Title: Rattus norvegicus Centrosomal protein of 104 kDa (Cep104)

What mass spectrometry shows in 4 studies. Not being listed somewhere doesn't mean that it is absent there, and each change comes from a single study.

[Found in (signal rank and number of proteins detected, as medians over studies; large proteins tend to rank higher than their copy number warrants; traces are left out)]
spermatids  #2600 of 4200 (1 study)
frontal cortex  #4400 of 6700 (1 study)
INS-1E cells  #5600 of 10000 (1 study)

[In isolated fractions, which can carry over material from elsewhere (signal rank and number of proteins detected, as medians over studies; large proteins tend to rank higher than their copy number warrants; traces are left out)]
spermatids, manchette  #490 of 1700 (1 study)
INS-1E cells, nucleus  #2700 of 9300 (1 study)

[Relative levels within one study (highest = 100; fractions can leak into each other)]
fractions of INS-1E cells: nucleus 100, cytoplasm 37, whole 23, membranes 22

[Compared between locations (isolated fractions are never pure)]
nucleus vs total lysate, in Rattus norvegicus INS-1E cells: 3.7x higher (n=3)